**Secreted proteins of Staphylococcus aureus USA300 LAC: 6 hours versus 3 hours of growth [1-183 of 367]**

Culture supernatants of strain USA300 LAC in tryptic soy broth were collected at 3 and 6 hours of growth and analysed by data-independent acquisition mass spectrometry. As cell density rises, the agr quorum-sensing system switches S. aureus from making surface adhesins to secreting toxins and degradative enzymes.

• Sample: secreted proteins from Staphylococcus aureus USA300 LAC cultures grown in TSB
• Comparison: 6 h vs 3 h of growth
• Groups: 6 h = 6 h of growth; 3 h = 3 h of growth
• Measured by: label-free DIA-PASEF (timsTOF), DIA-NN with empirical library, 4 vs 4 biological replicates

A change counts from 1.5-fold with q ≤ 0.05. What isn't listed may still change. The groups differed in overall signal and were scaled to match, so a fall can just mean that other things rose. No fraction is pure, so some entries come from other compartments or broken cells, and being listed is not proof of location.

Of 1140 proteins compared, 154 were higher and 213 lower in “6 h” than in “3 h”.

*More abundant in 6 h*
lip (triacylglycerol lipase): 20-fold, 4/4 agree; splA (Serine protease SplA): 16-fold, 4/4 agree; splC (Serine protease SplC): 13-fold, 4/4 agree; hlgA (Gamma-hemolysin component A): 12-fold, 4/4 agree; splF (Serine protease SplF): 12-fold, 4/4 agree; SAUSA300_1976 (Probable succinyl-diaminopimelate desuccinylase): 9.9-fold, 2/2 agree; splB (Serine protease SplB): 9.8-fold, 4/4 agree; splE (Serine protease SplE): 7.5-fold, 4/4 agree; plc (1-phosphatidylinositol phosphodiesterase): 7.2-fold, 4/4 agree; SAUSA300_1759 (DUF4888 domain-containing protein): 6.9-fold, 4/4 agree.
SAUSA300_0205 (Uncharacterized protein SAUSA300_0205): 6.8-fold, 4/4 agree; SAUSA300_1058 (Alpha-hemolysin): 6.4-fold, 4/4 agree; SAUSA300_0618 (ABC transporter, substrate-binding protein): 6.3-fold, 4/4 agree; splD (Serine protease SplD): 5.5-fold, 4/4 agree; SAUSA300_1974 (Uncharacterized leukocidin-like protein 1): 4.9-fold, 4/4 agree; SAUSA300_1516 (ABC transporter, ATP-binding protein): 4.8-fold, 3/3 agree; SAUSA300_1975 (Uncharacterized leukocidin-like protein 2): 4.4-fold, 4/4 agree; opuCc (Glycine betaine/carnitine/choline ABC transporter): 4.3-fold, 4/4 agree; hlgB (Gamma-hemolysin component B): 4.3-fold, 4/4 agree; isaB (Immunodominant staphylococcal antigen B): 4.2-fold, 4/4 agree.
glpQ (Glycerophosphoryl diester phosphodiesterase): 4.2-fold, 4/4 agree; psmA1 (Phenol-soluble modulin alpha 1 peptide): 4.1-fold, 4/4 agree; SAUSA300_1215 (Uncharacterized protein): 4.1-fold, 2/2 agree; SAUSA300_1978 (Ferric hydroxamate receptor): 3.9-fold, 4/4 agree; SAUSA300_0463 (Initiation-control protein YabA): 3.9-fold, 2/2 agree; SAUSA300_1739 (Excalibur calcium-binding domain-containing protein): 3.8-fold, 4/4 agree; mreC (Cell shape-determining protein MreC): 3.8-fold, 4/4 agree; psmA4 (Phenol-soluble modulin alpha 4 peptide): 3.8-fold, 4/4 agree; hlgC (Gamma-hemolysin component C): 3.6-fold, 4/4 agree; ftsL (Cell division protein FtsL): 3.5-fold, 4/4 agree.
SAUSA300_1067 (Antibacterial protein): 3.5-fold, 4/4 agree; lukE (Leukotoxin LukE): 3.4-fold, 4/4 agree; pbp3 (Penicillin-binding protein 3): 3.2-fold, 4/4 agree; SAUSA300_2315 (Uncharacterized lipoprotein SAUSA300_2315): 3.2-fold, 4/4 agree; SAUSA300_0905 (Putative adenylate cyclase): 3.1-fold, 3/3 agree; thiM (Hydroxyethylthiazole kinase): 3-fold, 4/4 agree; modA (Molybdenum ABC transporter, molybdenum-binding protein ModA): 3-fold, 4/4 agree; ctpA (Probable CtpA-like serine protease): 3-fold, 4/4 agree; SAUSA300_0420 (Cytosolic protein): 3-fold, 4/4 agree; SAUSA300_1334 (Putative membrane protein): 2.9-fold, 2/2 agree.
sle1 (N-acetylmuramoyl-L-alanine amidase sle1): 2.9-fold, 4/4 agree; lukF-PV (Panton-Valentine leukocidin, LukF-PV): 2.9-fold, 4/4 agree; SAUSA300_0079 (Putative lipoprotein): 2.9-fold, 4/4 agree; purE (N5-carboxyaminoimidazole ribonucleotide mutase): 2.7-fold, 4/4 agree; epiP (Leader peptide-processing serine protease): 2.7-fold, 4/4 agree; purQ (Phosphoribosylformylglycinamidine synthase subunit PurQ): 2.7-fold, 4/4 agree; lukD (Leukotoxin LukD): 2.7-fold, 4/4 agree; purM (Phosphoribosylformylglycinamidine cyclo-ligase): 2.6-fold, 4/4 agree; holB (DNA polymerase III subunit delta'): 2.6-fold, 3/3 agree; SAUSA300_0231 (ABC transporter, substrate-binding protein): 2.5-fold, 4/4 agree.
SAUSA300_0419 (Uncharacterized lipoprotein SAUSA300_0419): 2.5-fold, 4/4 agree; oppA (Oligopeptide ABC transporter, substrate-binding protein): 2.4-fold, 4/4 agree; SAUSA300_0883 (Putative surface protein): 2.4-fold, 4/4 agree; sspA (Serine protease): 2.4-fold, 4/4 agree; SAUSA300_2259 (Putative transcriptional regulator): 2.4-fold, 4/4 agree; essD (Type VII secretion system protein EssD): 2.4-fold, 4/4 agree; gpmA (2,3-bisphosphoglycerate-dependent phosphoglycerate mutase): 2.4-fold, 4/4 agree; purF (Amidophosphoribosyltransferase): 2.4-fold, 4/4 agree; sspB (Cysteine protease): 2.3-fold, 4/4 agree; SAUSA300_0636 (Dihydroxyacetone kinase, DhaK subunit): 2.3-fold, 4/4 agree.
adh (Alcohol dehydrogenase): 2.3-fold, 4/4 agree; lpl3 (Uncharacterized lipoprotein SAUSA300_0415): 2.3-fold, 4/4 agree; SAUSA300_1478 (Putative lipoprotein): 2.3-fold, 4/4 agree; SAUSA300_2164 (Uncharacterized protein): 2.3-fold, 4/4 agree; SAUSA300_0320 (triacylglycerol lipase): 2.3-fold, 4/4 agree; hutG (Formimidoylglutamase): 2.2-fold, 4/4 agree; SAUSA300_0485 (Cell-division initiation protein): 2.2-fold, 4/4 agree; sraP (Serine-rich adhesin for platelets): 2.2-fold, 4/4 agree; lukS-PV (Panton-Valentine leukocidin, LukS-PV): 2.2-fold, 4/4 agree; SAUSA300_0023 (YycI protein): 2.2-fold, 4/4 agree.
ndk (Nucleoside diphosphate kinase): 2.2-fold, 4/4 agree; purA (Adenylosuccinate synthetase): 2.2-fold, 4/4 agree; SAUSA300_1988 (Delta-hemolysin): 2.1-fold, 4/4 agree; SAUSA300_0203 (Putative lipoprotein): 2.1-fold, 4/4 agree; SAUSA300_0638 (phosphoenolpyruvate--glycerone phosphotransferase): 2.1-fold, 3/3 agree; SAUSA300_1652 (UspA domain-containing protein): 2.1-fold, 4/4 agree; SAUSA300_1740 (DUF4352 domain-containing protein): 2.1-fold, 4/4 agree; SAUSA300_2132 (UPF0457 protein SAUSA300_2132): 2-fold, 4/4 agree; atl (Bifunctional autolysin): 2-fold, 4/4 agree; SAUSA300_1236 (CAP domain-containing protein): 2-fold, 4/4 agree.
hemD (Uroporphyrinogen-III synthase): 2-fold, 4/4 agree; SAUSA300_2378 (Uncharacterized protein): 2-fold, 4/4 agree.

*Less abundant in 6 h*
SAUSA300_2085 (DUF2750 domain-containing protein): 9.4-fold, 2/2 agree; SAUSA300_2125 (Iron-sulfur cluster carrier protein): 9.3-fold, 4/4 agree; pyrH (Uridylate kinase): 9.2-fold, 4/4 agree; SAUSA300_1961 (PhiPVL ORF41-like protein): 9.1-fold, 4/4 agree; yajC (Preprotein translocase, YajC subunit): 7.9-fold, 3/3 agree; ychF (Ribosome-binding ATPase YchF): 7.3-fold, 4/4 agree; SAUSA300_2639 (Cold shock protein CspA): 6.8-fold, 4/4 agree; SAUSA300_0807 (Pathogenicity island protein): 6.5-fold, 4/4 agree; SAUSA300_0716 (Ribonucleoside-diphosphate reductase): 6.1-fold, 4/4 agree; SAUSA300_1285 (ABC transporter, ATP-binding protein): 6-fold, 4/4 agree; lysS (Lysine--tRNA ligase): 5.9-fold, 4/4 agree; SAUSA300_0777 (Cold shock protein CspA): 5.7-fold, 4/4 agree; SAUSA300_1932 (Conserved hypothetical phage protein): 5.6-fold, 4/4 agree; SAUSA300_0912 (Enoyl-[acyl-carrier-protein] reductase [NADPH]): 5.4-fold, 4/4 agree; floA (Flotillin-like protein FloA): 5.4-fold, 4/4 agree; lyrA (Lysostaphin resistance protein A): 5.2-fold, 2/2 agree; SAUSA300_1793 (Calcineurin-like phosphoesterase domain-containing protein): 5.2-fold, 2/2 agree; SAUSA300_2358 (ABC transporter, permease protein): 5.1-fold, 2/2 agree; pyrG (CTP synthase): 5.1-fold, 4/4 agree; trkA (Potassium uptake protein): 4.6-fold, 2/2 agree; rpsS (Small ribosomal subunit protein uS19): 4.6-fold, 4/4 agree; SAUSA300_1536 (Threonylcarbamoyladenosine tRNA methylthiotransferase MtaB): 4.5-fold, 2/2 agree; gyrA (DNA gyrase subunit A): 4.4-fold, 4/4 agree; rpsD (Small ribosomal subunit protein uS4): 4.4-fold, 4/4 agree; clpX (ATP-dependent Clp protease ATP-binding subunit ClpX): 4.4-fold, 4/4 agree; scrB (Sucrose-6-phosphate hydrolase): 4.3-fold, 4/4 agree; SAUSA300_2503 (Secretory antigen SsaA): 4.2-fold, 4/4 agree; murC (UDP-N-acetylmuramate--L-alanine ligase): 4.1-fold, 4/4 agree.
glmS (Glutamine--fructose-6-phosphate aminotransferase [isomerizing]): 4.1-fold, 4/4 agree; pyrB (Aspartate carbamoyltransferase catalytic subunit): 4-fold, 4/4 agree; proS (Proline--tRNA ligase): 4-fold, 4/4 agree; murD (UDP-N-acetylmuramoylalanine--D-glutamate ligase): 4-fold, 4/4 agree; SAUSA300_0177 (Acyl-CoA dehydrogenase): 3.9-fold, 4/4 agree; udk (Uridine kinase): 3.9-fold, 3/3 agree; queA (S-adenosylmethionine:tRNA ribosyltransferase-isomerase): 3.9-fold, 2/2 agree; murF (UDP-N-acetylmuramoyl-tripeptide--D-alanyl-D-alanine ligase): 3.8-fold, 2/2 agree; glyQS (Glycine--tRNA ligase): 3.6-fold, 4/4 agree; accB (Biotin carboxyl carrier protein of acetyl-CoA carboxylase): 3.6-fold, 4/4 agree; SAUSA300_1716 (FAD-dependent urate hydroxylase HpyO/Asp monooxygenase CreE-like FAD/NAD(P)-binding domain-containing protein): 3.6-fold, 3/3 agree; typA (Large ribosomal subunit assembly factor BipA): 3.6-fold, 4/4 agree; glpK (Glycerol kinase): 3.6-fold, 4/4 agree; femB (Methicillin resistance protein FemB): 3.6-fold, 4/4 agree; SAUSA300_1040 (Cell division protein ZapA): 3.3-fold, 2/2 agree; SAUSA300_1904 (Uncharacterized protein): 3.3-fold, 4/4 agree; sufS (Probable cysteine desulfurase): 3.3-fold, 4/4 agree; SAUSA300_1119 (Uncharacterized protein SAUSA300_1119): 3.2-fold, 4/4 agree; SAUSA300_2313 (L-lactate permease): 3.2-fold, 2/2 agree; ftsZ (Cell division protein FtsZ): 3.2-fold, 4/4 agree; cspA (Cold shock protein CspA): 3.1-fold, 4/4 agree; murG (UDP-N-acetylglucosamine--N-acetylmuramyl-(pentapeptide) pyrophosphoryl-undecaprenol N-acetylglucosamine transferase): 3.1-fold, 3/3 agree; SAUSA300_0252 (Glycosyl transferase, group 2 family protein): 3-fold, 4/4 agree; SAUSA300_1585 (THIF-type NAD/FAD binding fold domain-containing protein): 3-fold, 4/4 agree; ftsA (Cell division protein FtsA): 3-fold, 4/4 agree; SAUSA300_0649 (DUF47 domain-containing protein): 2.9-fold, 4/4 agree; xpt (Xanthine phosphoribosyltransferase): 2.9-fold, 4/4 agree; gatD (Lipid II isoglutaminyl synthase (glutamine-hydrolyzing) subunit GatD): 2.9-fold, 4/4 agree.
SAUSA300_0844 (Type II NADH:quinone oxidoreductase): 2.9-fold, 4/4 agree; secA1 (Protein translocase subunit SecA 1): 2.9-fold, 3/3 agree; SAUSA300_1966 (Phi77 ORF014-like protein, phage anti-repressor protein): 2.9-fold, 4/4 agree; murB (UDP-N-acetylenolpyruvoylglucosamine reductase): 2.9-fold, 4/4 agree; uvrA (UvrABC system protein A): 2.8-fold, 4/4 agree; recA (Protein RecA): 2.8-fold, 4/4 agree; SAUSA300_2357 (ABC transporter, ATP-binding protein): 2.8-fold, 4/4 agree; carB (Carbamoyl phosphate synthase large chain): 2.7-fold, 4/4 agree; SAUSA300_2468 (Acetyltransferase, GNAT family): 2.7-fold, 2/2 agree; sdhA (succinate dehydrogenase): 2.7-fold, 4/4 agree; rpmG2 (Large ribosomal subunit protein bL33B): 2.7-fold, 4/4 agree; hemL1 (Glutamate-1-semialdehyde 2,1-aminomutase 1): 2.7-fold, 4/4 agree; lepA (Elongation factor 4): 2.6-fold, 4/4 agree; rpoA (DNA-directed RNA polymerase subunit alpha): 2.6-fold, 4/4 agree; tyrS (Tyrosine--tRNA ligase): 2.6-fold, 4/4 agree; SAUSA300_1464 (Dihydrolipoamide acetyltransferase component of pyruvate dehydrogenase complex): 2.6-fold, 4/4 agree; rsmH (Ribosomal RNA small subunit methyltransferase H): 2.6-fold, 4/4 agree; rplJ (Large ribosomal subunit protein uL10): 2.6-fold, 4/4 agree; ddl (D-alanine--D-alanine ligase): 2.5-fold, 4/4 agree; hslU (ATP-dependent protease ATPase subunit HslU): 2.5-fold, 4/4 agree; SAUSA300_0655 (Probable transcriptional regulatory protein SAUSA300_0655): 2.5-fold, 4/4 agree; SAUSA300_0453 (Nucleoid-associated protein SAUSA300_0453): 2.5-fold, 4/4 agree; mqo (Probable malate:quinone oxidoreductase): 2.5-fold, 4/4 agree; SAUSA300_0628 (Glycerol-3-phosphate cytidylyltransferase): 2.5-fold, 2/2 agree; SAUSA300_1136 (Ribosome biogenesis GTPase A): 2.5-fold, 4/4 agree; fusA (Elongation factor G): 2.5-fold, 4/4 agree.

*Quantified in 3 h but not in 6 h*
qoxB (Probable quinol oxidase subunit 1): 4/4 replicates; uppP (Undecaprenyl-diphosphatase): 4/4 replicates; SAUSA300_1081 (Purine nucleoside phosphorylase): 4/4 replicates; SAUSA300_0930 (lipoate--protein ligase): 4/4 replicates; SAUSA300_0913 (Putative membrane protein): 4/4 replicates; SAUSA300_1020 (Glycerophosphoryl diester phosphodiesterase family protein): 4/4 replicates; estA (S-formylglutathione hydrolase): 4/4 replicates; prfC (Peptide chain release factor 3): 4/4 replicates; SAUSA300_0591 (Acetyltransferase, GNAT family): 4/4 replicates; SAUSA300_1952 (PhiPV083 ORF027-like protein): 4/4 replicates; purR (Pur operon repressor): 4/4 replicates; SAUSA300_1923 (Autolysin): 4/4 replicates; SAUSA300_1252 (Amino acid carrier protein): 4/4 replicates; smc (Chromosome partition protein Smc): 4/4 replicates; era (GTPase Era): 4/4 replicates; mscL (Large-conductance mechanosensitive channel): 4/4 replicates; SAUSA300_2255 (Monooxygenase family protein): 4/4 replicates; SAUSA300_0874 (Cof-type HAD-IIB family hydrolase): 4/4 replicates; SAUSA300_0538 (Uncharacterized epimerase/dehydratase SAUSA300_0538): 4/4 replicates.

The spl operon serine proteases (SplA to SplF), lipase, the three gamma-hemolysin components, alpha-hemolysin, the leukocidin-like pair SAUSA300_1974/1975 and phenol-soluble modulins rise, in line with agr-driven post-exponential secretion. Most of the decreases are cytoplasmic proteins (ribosomal proteins, tRNA ligases, CTP synthase, DNA gyrase) and prophage proteins. These decreases likely reflect less lysis-derived material in the supernatant.